GDE1 Glycerophosphodiester phosphodiesterase 1, Sus scrofa

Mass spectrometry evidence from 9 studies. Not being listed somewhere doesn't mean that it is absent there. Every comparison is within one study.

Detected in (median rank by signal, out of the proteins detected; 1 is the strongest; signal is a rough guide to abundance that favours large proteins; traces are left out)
  sperm: #490 of 1700 (1 study)
  sperm: #680 of 1800 (1 study)
  anterior pituitary cells: #1400 of 6400 (1 study)
  pancreas: #3300 of 6500 (2 studies, 3300 to 3400)
  left ventricle: #3000 of 5000 (1 study)
  cerebral cortex: #2900 of 4600 (1 study)
  caudate nucleus: #3100 of 5100 (1 study)
  right ventricle: #3100 of 5000 (1 study)
  pituitary gland: #3500 of 6400 (1 study)
  pancreatic ductal organoids: #4100 of 8300 (1 study)